**VC_0567, Z-ring associated protein G in Vibrio cholerae [Q9KUF4]**

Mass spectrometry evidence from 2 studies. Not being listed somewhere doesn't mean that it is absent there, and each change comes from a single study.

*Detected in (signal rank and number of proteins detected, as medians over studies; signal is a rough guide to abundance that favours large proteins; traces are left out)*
  cultured cells	no. 860 of 2200 (1 study)

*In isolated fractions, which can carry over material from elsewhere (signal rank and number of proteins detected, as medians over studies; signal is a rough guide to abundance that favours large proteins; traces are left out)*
  cultured cells, membranes	no. 340 of 1700 (1 study)

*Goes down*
  rpoN knockout vs wild type — Vibrio cholerae cells — 1.3x (n=4)